**TPR repeat (Synpcc7942_0561), Synechococcus elongatus**

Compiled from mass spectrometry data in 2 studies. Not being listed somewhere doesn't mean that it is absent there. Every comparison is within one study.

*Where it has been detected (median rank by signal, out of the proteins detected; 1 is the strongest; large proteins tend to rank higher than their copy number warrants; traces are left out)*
- cultured cells: no. 470 of 960 (2 studies, 410 to 530)

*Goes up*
- SeOmp85 RGY-to-AAA mutant vs vector-only control [Synechococcus elongatus PCC 7942 cells grown in BG11 medium]: 2.5-fold (n=3)
- SeOmp85 C-terminal deletion (d16B) vs vector-only control [Synechococcus elongatus PCC 7942 cells grown in BG11 medium]: 2.4-fold (n=3)